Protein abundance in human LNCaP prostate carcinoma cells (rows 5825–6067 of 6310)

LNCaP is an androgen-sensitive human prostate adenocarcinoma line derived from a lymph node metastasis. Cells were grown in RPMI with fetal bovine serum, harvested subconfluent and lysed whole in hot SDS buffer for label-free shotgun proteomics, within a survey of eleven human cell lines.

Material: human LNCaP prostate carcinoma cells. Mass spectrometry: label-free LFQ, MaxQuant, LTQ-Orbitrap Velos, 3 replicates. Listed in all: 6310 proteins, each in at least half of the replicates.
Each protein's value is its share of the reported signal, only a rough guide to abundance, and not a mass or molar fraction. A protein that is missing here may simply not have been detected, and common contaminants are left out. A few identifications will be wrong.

5825. HJURP, Holliday junction recognition protein — 3.7 ppm
5826. CEP128, Centrosomal protein of 128 kDa — 3.7 ppm
5827. IRS1, Insulin receptor substrate 1 — 3.7 ppm
5828. ZNF362, Zinc finger protein 362 — 3.7 ppm
5829. SDHD, Succinate dehydrogenase [ubiquinone] cytochrome b small subunit, mitochondrial — 3.7 ppm
5830. WDTC1, WD and tetratricopeptide repeats protein 1 — 3.7 ppm
5831. LYRM4, LYR motif-containing protein 4 — 3.7 ppm
5832. TADA1, Transcriptional adapter 1 — 3.7 ppm
5833. PYROXD1, Pyridine nucleotide-disulfide oxidoreductase domain-containing protein 1 — 3.7 ppm
5834. MASTL, Serine/threonine-protein kinase greatwall — 3.7 ppm
5835. GPAM, Glycerol-3-phosphate acyltransferase 1, mitochondrial — 3.6 ppm
5836. EMC10, ER membrane protein complex subunit 10 — 3.6 ppm
5837. PWWP2A, PWWP domain-containing protein 2A — 3.6 ppm
5838. L3MBTL3, Lethal(3)malignant brain tumor-like protein 3 — 3.6 ppm
5839. UBE2J2, Ubiquitin-conjugating enzyme E2 J2 — 3.6 ppm
5840. FOXP4, Forkhead box protein P4 — 3.6 ppm
5841. C1GALT1C1, C1GALT1-specific chaperone 1 — 3.6 ppm
5842. CPM, Carboxypeptidase M — 3.6 ppm
5843. FER, Tyrosine-protein kinase Fer — 3.6 ppm
5844. SLC16A7, Monocarboxylate transporter 2 — 3.6 ppm
5845. SMAP1, Stromal membrane-associated protein 1 — 3.6 ppm
5846. PLEKHM2, Pleckstrin homology domain-containing family M member 2 — 3.6 ppm
5847. GLRX, Glutaredoxin-1 — 3.6 ppm
5848. ATG4A, Cysteine protease ATG4A — 3.6 ppm
5849. KDM5B, Lysine-specific demethylase 5B — 3.6 ppm
5850. PTPN12, Tyrosine-protein phosphatase non-receptor type 12 — 3.6 ppm
5851. SIPA1L1, Signal-induced proliferation-associated 1-like protein 1 — 3.5 ppm
5852. NAF1, H/ACA ribonucleoprotein complex non-core subunit NAF1 — 3.5 ppm
5853. KHK, Ketohexokinase — 3.5 ppm
5854. LONRF2, LON peptidase N-terminal domain and RING finger protein 2 — 3.5 ppm
5855. FAT1, Protocadherin Fat 1 — 3.5 ppm
5856. GPCPD1, Glycerophosphocholine phosphodiesterase GPCPD1 — 3.5 ppm
5857. ALDH1L2, Mitochondrial 10-formyltetrahydrofolate dehydrogenase — 3.5 ppm
5858. STEAP3, Metalloreductase STEAP3 — 3.5 ppm
5859. HMBOX1, Homeobox-containing protein 1 — 3.5 ppm
5860. FOLR1, Folate receptor alpha — 3.5 ppm
5861. IFT88, Intraflagellar transport protein 88 homolog — 3.5 ppm
5862. PCGF5, Polycomb group RING finger protein 5 — 3.5 ppm
5863. HPS5, BLOC-2 complex member HPS5 — 3.4 ppm
5864. POLR2I, DNA-directed RNA polymerase II subunit RPB9 — 3.4 ppm
5865. CARD19, Caspase recruitment domain-containing protein 19 — 3.4 ppm
5866. SEC14L1, SEC14-like protein 1 — 3.4 ppm
5867. CYTH1, Cytohesin-1 — 3.4 ppm
5868. STRIP2, Striatin-interacting protein 2 — 3.4 ppm
5869. TONSL, Tonsoku-like protein — 3.4 ppm
5870. TSPAN15, Tetraspanin-15 — 3.4 ppm
5871. GRK6, G protein-coupled receptor kinase 6 — 3.4 ppm
5872. MYO5B, Unconventional myosin-Vb — 3.4 ppm
5873. TAB3, TGF-beta-activated kinase 1 and MAP3K7-binding protein 3 — 3.4 ppm
5874. TMEM50A, Transmembrane protein 50A — 3.4 ppm
5875. PDE4D, 3',5'-cyclic-AMP phosphodiesterase 4D — 3.4 ppm
5876. LRCH1, Leucine-rich repeat and calponin homology domain-containing protein 1 — 3.4 ppm
5877. ESRRA, Steroid hormone receptor ERR1 — 3.4 ppm
5878. NEU3, Sialidase-3 — 3.4 ppm
5879. P3H4, Endoplasmic reticulum protein SC65 — 3.4 ppm
5880. KXD1, KxDL motif-containing protein 1 — 3.4 ppm
5881. RAD9A, Cell cycle checkpoint control protein RAD9A — 3.3 ppm
5882. COQ10B/COQ10A, Coenzyme Q-binding protein COQ10 homolog B, mitochondrial — 3.3 ppm
5883. DGKZ, Diacylglycerol kinase zeta — 3.3 ppm
5884. EPHB2, Ephrin type-B receptor 2 — 3.3 ppm
5885. CHML, Rab proteins geranylgeranyltransferase component A 2 — 3.3 ppm
5886. PEX1, Peroxisomal ATPase PEX1 — 3.3 ppm
5887. TTC39B, Tetratricopeptide repeat protein 39B — 3.3 ppm
5888. AGGF1, Angiogenic factor with G patch and FHA domains 1 — 3.3 ppm
5889. C8orf33, UPF0488 protein C8orf33 — 3.3 ppm
5890. RAMAC, RNA guanine-N7 methyltransferase activating subunit — 3.3 ppm
5891. HAUS7, HAUS augmin-like complex subunit 7 — 3.3 ppm
5892. RNF168, E3 ubiquitin-protein ligase RNF168 — 3.3 ppm
5893. BNIP2, BCL2/adenovirus E1B 19 kDa protein-interacting protein 2 — 3.3 ppm
5894. NXN, Nucleoredoxin — 3.3 ppm
5895. RNF169, E3 ubiquitin-protein ligase RNF169 — 3.3 ppm
5896. MZT2B/MZT2A, Mitotic-spindle organizing protein 2B — 3.3 ppm
5897. COLGALT2, Procollagen galactosyltransferase 2 — 3.3 ppm
5898. MARF1, Meiosis regulator and mRNA stability factor 1 — 3.3 ppm
5899. RCE1, CAAX prenyl protease 2 — 3.3 ppm
5900. PXDN, Peroxidasin homolog — 3.3 ppm
5901. AJUBA, LIM domain-containing protein ajuba — 3.3 ppm
5902. TTL, Tubulin--tyrosine ligase — 3.2 ppm
5903. TMCO4, Transmembrane and coiled-coil domain-containing protein 4 — 3.2 ppm
5904. BOLA3, BolA-like protein 3 — 3.2 ppm
5905. ITFG2, KICSTOR complex protein ITFG2 — 3.2 ppm
5906. RFXANK, DNA-binding protein RFXANK — 3.2 ppm
5907. GON4L, GON-4-like protein — 3.2 ppm
5908. TERF1, Telomeric repeat-binding factor 1 — 3.2 ppm
5909. CEP78, Centrosomal protein of 78 kDa — 3.2 ppm
5910. KBTBD2, Kelch repeat and BTB domain-containing protein 2 — 3.2 ppm
5911. NKIRAS2, NF-kappa-B inhibitor-interacting Ras-like protein 2 — 3.2 ppm
5912. MFAP3/MFAP3L, Microfibril-associated glycoprotein 3 — 3.2 ppm
5913. TENT4B, Terminal nucleotidyltransferase 4B — 3.2 ppm
5914. CDR2, Cerebellar degeneration-related protein 2 — 3.2 ppm
5915. RHBDF2, Inactive rhomboid protein 2 — 3.2 ppm
5916. GIGYF1, GRB10-interacting GYF protein 1 — 3.2 ppm
5917. GGA2, ADP-ribosylation factor-binding protein GGA2 — 3.2 ppm
5918. RBPMS, RNA-binding protein with multiple splicing — 3.2 ppm
5919. METTL18, Histidine protein methyltransferase 1 homolog — 3.2 ppm
5920. ARHGEF26, Rho guanine nucleotide exchange factor 26 — 3.2 ppm
5921. RPS6KB2, Ribosomal protein S6 kinase beta-2 — 3.2 ppm
5922. HMGCR, 3-hydroxy-3-methylglutaryl-coenzyme A reductase — 3.2 ppm
5923. LIMK1, LIM domain kinase 1 — 3.2 ppm
5924. RAPGEF1, Rap guanine nucleotide exchange factor 1 — 3.2 ppm
5925. SCAP, Sterol regulatory element-binding protein cleavage-activating protein — 3.2 ppm
5926. MTF2, Metal-response element-binding transcription factor 2 — 3.1 ppm
5927. AMFR, E3 ubiquitin-protein ligase AMFR — 3.1 ppm
5928. CSGALNACT2, Chondroitin sulfate N-acetylgalactosaminyltransferase 2 — 3.1 ppm
5929. APAF1, Apoptotic protease-activating factor 1 — 3.1 ppm
5930. SERPINB8, Serpin B8 — 3.1 ppm
5931. KIAA1143, Uncharacterized protein KIAA1143 — 3.1 ppm
5932. WEE1, Wee1-like protein kinase — 3.1 ppm
5933. TEP1, Telomerase protein component 1 — 3.1 ppm
5934. NFKBIB, NF-kappa-B inhibitor beta — 3.1 ppm
5935. NFIB, Nuclear factor 1 B-type — 3.1 ppm
5936. CHAF1B, Chromatin assembly factor 1 subunit B — 3.1 ppm
5937. POLR3K, DNA-directed RNA polymerase III subunit RPC10 — 3.1 ppm
5938. MOCS1, Molybdenum cofactor biosynthesis protein 1 — 3.1 ppm
5939. REL, Proto-oncogene c-Rel — 3.1 ppm
5940. EEPD1, Endonuclease/exonuclease/phosphatase family domain-containing protein 1 — 3.1 ppm
5941. PROM2, Prominin-2 — 3.1 ppm
5942. MYT1, Myelin transcription factor 1 — 3.1 ppm
5943. CCDC106, Coiled-coil domain-containing protein 106 — 3.1 ppm
5944. ANTKMT, Adenine nucleotide translocase lysine N-methyltransferase — 3.1 ppm
5945. PPIL3, Peptidyl-prolyl cis-trans isomerase-like 3 — 3.1 ppm
5946. MOB3A, MOB kinase activator 3A — 3.1 ppm
5947. EMB, Embigin — 3 ppm
5948. CRIPT, Cysteine-rich PDZ-binding protein — 3 ppm
5949. HAUS5, HAUS augmin-like complex subunit 5 — 3 ppm
5950. ZFAND6, AN1-type zinc finger protein 6 — 3 ppm
5951. DROSHA, Ribonuclease 3 — 3 ppm
5952. AMDHD2, N-acetylglucosamine-6-phosphate deacetylase — 3 ppm
5953. HLCS, Biotin--protein ligase — 3 ppm
5954. ZFYVE1, Zinc finger FYVE domain-containing protein 1 — 3 ppm
5955. CEP250, Centrosome-associated protein CEP250 — 3 ppm
5956. APBB1, Amyloid beta precursor protein binding family B member 1 — 3 ppm
5957. KATNAL1, Katanin p60 ATPase-containing subunit A-like 1 — 3 ppm
5958. STK11, Serine/threonine-protein kinase STK11 — 3 ppm
5959. KANSL2, KAT8 regulatory NSL complex subunit 2 — 3 ppm
5960. PLD2, Phospholipase D2 — 3 ppm
5961. TLCD4, TLC domain-containing protein 4 — 3 ppm
5962. CLU, Clusterin — 3 ppm
5963. AURKB, Aurora kinase B — 3 ppm
5964. KCTD15, BTB/POZ domain-containing protein KCTD15 — 3 ppm
5965. UNC93B1, Protein unc-93 homolog B1 — 2.9 ppm
5966. KCT2, Keratinocyte-associated transmembrane protein 2 — 2.9 ppm
5967. CACNA2D1, Voltage-dependent calcium channel subunit alpha-2/delta-1 — 2.9 ppm
5968. PVR, Poliovirus receptor — 2.9 ppm
5969. FCHO2, F-BAR domain only protein 2 — 2.9 ppm
5970. DCBLD2, Discoidin, CUB and LCCL domain-containing protein 2 — 2.9 ppm
5971. EIF2AK1, Eukaryotic translation initiation factor 2-alpha kinase 1 — 2.9 ppm
5972. CERS6, Ceramide synthase 6 — 2.9 ppm
5973. PTP4A1, Protein tyrosine phosphatase type IVA 1 — 2.9 ppm
5974. ITPKC, Inositol-trisphosphate 3-kinase C — 2.9 ppm
5975. ZBED1, E3 SUMO-protein ligase ZBED1 — 2.9 ppm
5976. C6orf89, Bombesin receptor-activated protein C6orf89 — 2.9 ppm
5977. MELK, Maternal embryonic leucine zipper kinase — 2.9 ppm
5978. SEMA3C, Semaphorin-3C — 2.9 ppm
5979. TCEA3, Transcription elongation factor A protein 3 — 2.9 ppm
5980. OSBPL10, Oxysterol-binding protein-related protein 10 — 2.8 ppm
5981. RAD54L2, Helicase ARIP4 — 2.8 ppm
5982. SORBS1, Sorbin and SH3 domain-containing protein 1 — 2.8 ppm
5983. ABCC5, ATP-binding cassette sub-family C member 5 — 2.8 ppm
5984. IRF5, Interferon regulatory factor 5 — 2.8 ppm
5985. PRELID3B, PRELI domain containing protein 3B — 2.8 ppm
5986. C2orf72, Uncharacterized protein C2orf72 — 2.8 ppm
5987. SORBS2, Sorbin and SH3 domain-containing protein 2 — 2.8 ppm
5988. PACC1, Proton-activated chloride channel — 2.8 ppm
5989. TULP3, Tubby-related protein 3 — 2.8 ppm
5990. JMJD7/PLA2G4B, Bifunctional peptidase and (3S)-lysyl hydroxylase JMJD7 — 2.8 ppm
5991. SNX15, Sorting nexin-15 — 2.8 ppm
5992. ECE2, Endothelin-converting enzyme 2 — 2.8 ppm
5993. CYTH3, Cytohesin-3 — 2.8 ppm
5994. RNF121, E3 ubiquitin ligase RNF121 — 2.8 ppm
5995. SNAP47, Synaptosomal-associated protein 47 — 2.8 ppm
5996. ZNF106, Zinc finger protein 106 — 2.7 ppm
5997. NR2F2, COUP transcription factor 2 — 2.7 ppm
5998. GEMIN2, Gem-associated protein 2 — 2.7 ppm
5999. GXYLT1, Glucoside xylosyltransferase 1 — 2.7 ppm
6000. PLEKHF2, Pleckstrin homology domain-containing family F member 2 — 2.7 ppm
6001. ELP5, Elongator complex protein 5 — 2.7 ppm
6002. SDHAF4, Succinate dehydrogenase assembly factor 4, mitochondrial — 2.7 ppm
6003. CHI3L2, Chitinase-3-like protein 2 — 2.7 ppm
6004. SPATS2, Spermatogenesis-associated serine-rich protein 2 — 2.7 ppm
6005. FMNL3, Formin-like protein 3 — 2.7 ppm
6006. RAB27B, Ras-related protein Rab-27B — 2.7 ppm
6007. PYGO2, Pygopus homolog 2 — 2.7 ppm
6008. NUMBL, Numb-like protein — 2.7 ppm
6009. MCAM, Cell surface glycoprotein MUC18 — 2.7 ppm
6010. LCMT2, tRNA wybutosine-synthesizing protein 4 — 2.7 ppm
6011. BLOC1S2, Biogenesis of lysosome-related organelles complex 1 subunit 2 — 2.6 ppm
6012. ARL15, ADP-ribosylation factor-like protein 15 — 2.6 ppm
6013. NRP2, Neuropilin-2 — 2.6 ppm
6014. SMG9, Nonsense-mediated mRNA decay factor SMG9 — 2.6 ppm
6015. RBM20, RNA-binding protein 20 — 2.6 ppm
6016. NUF2, Kinetochore protein Nuf2 — 2.6 ppm
6017. WWOX, WW domain-containing oxidoreductase — 2.6 ppm
6018. VMA22, Vacuolar ATPase assembly protein VMA22 — 2.6 ppm
6019. RAB20, Ras-related protein Rab-20 — 2.6 ppm
6020. LPCAT2, Lysophosphatidylcholine acyltransferase 2 — 2.6 ppm
6021. SYNJ1, Synaptojanin-1 — 2.6 ppm
6022. TDRP, Testis development-related protein — 2.6 ppm
6023. P2RX4, P2X purinoceptor 4 — 2.6 ppm
6024. TARBP2, RISC-loading complex subunit TARBP2 — 2.6 ppm
6025. DYNC2I2, Cytoplasmic dynein 2 intermediate chain 2 — 2.6 ppm
6026. FRMD6, FERM domain-containing protein 6 — 2.6 ppm
6027. TARBP1, tRNA (guanosine(18)-2'-O)-methyltransferase TARBP1 — 2.6 ppm
6028. NMI, N-myc-interactor — 2.6 ppm
6029. INPP1, Inositol polyphosphate 1-phosphatase — 2.6 ppm
6030. FAM83G, Protein FAM83G — 2.6 ppm
6031. ABCD4, Lysosomal cobalamin transporter ABCD4 — 2.6 ppm
6032. BDH2, Dehydrogenase/reductase SDR family member 6 — 2.6 ppm
6033. ZNF687, Zinc finger protein 687 — 2.6 ppm
6034. KDM8, Bifunctional peptidase and arginyl-hydroxylase JMJD5 — 2.5 ppm
6035. CEBPB, CCAAT/enhancer-binding protein beta — 2.5 ppm
6036. TRAF3IP1, TRAF3-interacting protein 1 — 2.5 ppm
6037. KANSL3, KAT8 regulatory NSL complex subunit 3 — 2.5 ppm
6038. OTUD5, OTU domain-containing protein 5 — 2.5 ppm
6039. VPS13B, Intermembrane lipid transfer protein VPS13B — 2.5 ppm
6040. TMOD1, Tropomodulin-1 — 2.5 ppm
6041. TMUB2, Transmembrane and ubiquitin-like domain-containing protein 2 — 2.5 ppm
6042. IFIT2, Interferon-induced protein with tetratricopeptide repeats 2 — 2.5 ppm
6043. CBLL1, E3 ubiquitin-protein ligase Hakai — 2.5 ppm
6044. PDSS1, All trans-polyprenyl-diphosphate synthase PDSS1 — 2.5 ppm
6045. MKNK1, MAP kinase-interacting serine/threonine-protein kinase 1 — 2.5 ppm
6046. FGD4, FYVE, RhoGEF and PH domain-containing protein 4 — 2.5 ppm
6047. TEAD4, Transcriptional enhancer factor TEF-3 — 2.5 ppm
6048. NUDT12, NAD-capped RNA hydrolase NUDT12 — 2.5 ppm
6049. CNPY4, Protein canopy homolog 4 — 2.5 ppm
6050. CCDC97, Coiled-coil domain-containing protein 97 — 2.4 ppm
6051. BLTP3B, Bridge-like lipid transfer protein family member 3B — 2.4 ppm
6052. E2F4, Transcription factor E2F4 — 2.4 ppm
6053. RAD54B, DNA repair and recombination protein RAD54B — 2.4 ppm
6054. DCAF6, DDB1- and CUL4-associated factor 6 — 2.4 ppm
6055. CLIP2, CAP-Gly domain-containing linker protein 2 — 2.4 ppm
6056. POF1B, Protein POF1B — 2.4 ppm
6057. TESC, Calcineurin B homologous protein 3 — 2.4 ppm
6058. GTPBP2, GTP-binding protein 2 — 2.4 ppm
6059. GLCE, D-glucuronyl C5-epimerase — 2.4 ppm
6060. NCBP2AS2, Protein NCBP2AS2 — 2.4 ppm
6061. ZNF281, Zinc finger protein 281 — 2.4 ppm
6062. KCTD21, BTB/POZ domain-containing protein KCTD21 — 2.4 ppm
6063. OSBPL6, Oxysterol-binding protein-related protein 6 — 2.4 ppm
6064. RAP1GAP, Rap1 GTPase-activating protein 1 — 2.4 ppm
6065. CSTF2T, Cleavage stimulation factor subunit 2 tau variant — 2.4 ppm
6066. ATG4C, Cysteine protease ATG4C — 2.4 ppm
6067. METTL6, tRNA N(3)-cytidine methyltransferase METTL6 — 2.4 ppm